CBF5, H/ACA ribonucleoprotein complex subunit 4, Arabidopsis thaliana

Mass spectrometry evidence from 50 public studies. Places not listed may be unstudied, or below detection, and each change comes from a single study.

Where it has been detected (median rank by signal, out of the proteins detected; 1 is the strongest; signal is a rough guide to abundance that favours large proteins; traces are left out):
• cell suspension culture: rank 350 of 4800 (1 study)
• embryo: rank 300 of 1900 (1 study)
• mature pollen: rank 550 of 3700 (1 study)
• cultured cells: rank 700 of 3500 (3 studies, 270 to 940)
• root: rank 980 of 5700 (6 studies, 630 to 1500)
• seedling: rank 1300 of 4700 (15 studies, middle half 840 to 2200)
• shoot: rank 1400 of 5200 (4 studies, 1000 to 2500)
• leaf: rank 1100 of 3100 (5 studies, 740 to 2800)
• seed: rank 2200 of 7800 (1 study)
• rosette: rank 2000 of 3800 (3 studies, 560 to 2000)
• whole plant: rank 2400 of 4600 (5 studies, 910 to 3400)

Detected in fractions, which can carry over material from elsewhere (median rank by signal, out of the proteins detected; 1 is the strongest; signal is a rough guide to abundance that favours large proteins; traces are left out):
• leaf nuclei, nuclear extract: rank 48 of 1600 (1 study)
• inflorescence, nuclei-enriched extract: rank 83 of 3200 (1 study)
• root, plasma membrane: rank 200 of 4800 (1 study)
• leaf, cell wall: rank 150 of 2300 (1 study)
• cultured cells, clathrin-coated vesicles: rank 610 of 3400 (1 study)
• cell suspension culture, soluble fraction: rank 1400 of 6000 (1 study)

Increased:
• leaves of mature rosette of Arabidopsis thaliana | ciaf1-1 mutant vs wild type Col-0 | 1.5-fold (n=2)
• leaves of 28-day-old Arabidopsis thaliana plants | pNHP1 line vs wild type | 1.9-fold (n=3)
• leaves of 28-day-old Arabidopsis thaliana plants | pNHP2 line vs wild type | 1.8-fold (n=3)
• rof1 rof2 double mutant Arabidopsis thaliana seedlings vs wild-type Arabidopsis thaliana seedlings | rof1 rof2 double mutant vs wild type, both at 22 °C | 2.6-fold (n=3)
• 12-day-old Arabidopsis thaliana seedlings | snap33-1 mutant vs wild type | 1.7-fold (n=3)

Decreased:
• seeds of Arabidopsis thaliana accession Cvi-0 vs seeds of Arabidopsis thaliana accession Col-0 | Cvi-0 vs Col-0, imbibed seeds, monosomal fraction | 5.2-fold (n=3)
• seeds of Arabidopsis thaliana accession Cvi-0 vs seeds of Arabidopsis thaliana accession Col-0 | Cvi-0 vs Col-0, imbibed seeds, polysomal fraction | 6.9-fold (n=3)
• Arabidopsis thaliana Col-0 plants | carbon starvation vs control with carbon | 1.9-fold (n=4)
• Arabidopsis thaliana Col-0 plants | nitrogen starvation vs control with nitrogen | 5.2-fold (n=4)
• Arabidopsis thaliana plants | carbon starvation vs control with carbon, in atg5 knockout | 1.6-fold (n=4)
• Arabidopsis thaliana plants | nitrogen starvation vs control with nitrogen, in atg5 knockout | 5.6-fold (n=4); this study has 4 more such comparisons

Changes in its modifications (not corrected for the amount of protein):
• K10 ubiquitination (K-ε-GG) (Q9LD90): 10-day-old Arabidopsis thaliana seedlings | dexamethasone (10 µM, 6 h, VND7 induction) vs mock, in VND7-VP16-GR line | 1.9-fold higher (n=4)
• K159 ubiquitination (K-ε-GG) (Q9LD90): 10-day-old Arabidopsis thaliana seedlings | dexamethasone (10 µM, 6 h, VND7 induction) vs mock, in VND7-VP16-GR line | 2.6-fold higher (n=4)
• K194 ubiquitination (K-ε-GG) (Q9LD90): 10-day-old Arabidopsis thaliana seedlings | dexamethasone (10 µM, 6 h, VND7 induction) vs mock, in VND7-VP16-GR line | 3.1-fold higher (n=4)
• K388 ubiquitination (K-ε-GG) (Q9LD90): 10-day-old Arabidopsis thaliana seedlings | dexamethasone (10 µM, 6 h, VND7 induction) vs mock, in VND7-VP16-GR line | 2.2-fold higher (n=4)
• K462 ubiquitination (K-ε-GG) (Q9LD90): 10-day-old Arabidopsis thaliana seedlings | dexamethasone (10 µM, 6 h, VND7 induction) vs mock, in VND7-VP16-GR line | 6.3-fold higher (n=4)